## ehbp1 EH domain-binding protein 1 isoform X2 in Danio rerio

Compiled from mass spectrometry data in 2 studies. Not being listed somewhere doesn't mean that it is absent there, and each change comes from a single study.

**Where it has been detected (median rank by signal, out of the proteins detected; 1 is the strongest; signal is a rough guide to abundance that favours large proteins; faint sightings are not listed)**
ventricle; #410 of 5000 (1 study)
atrium; #480 of 5300 (1 study)

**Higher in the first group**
day 14 (stationary phase) vs day 8 (exponential phase), in zebrafish PAC2 embryonic cell line cultured cells: 2.1-fold (n=4)
day 28 (late stationary phase) vs day 4 (early exponential phase), in zebrafish PAC2 embryonic cell line cultured cells: 2.5-fold (n=3)
day 18 (early stationary phase) vs day 7 (mid-exponential phase), in zebrafish PAC2 embryonic cell line cultured cells: 2.1-fold (n=3)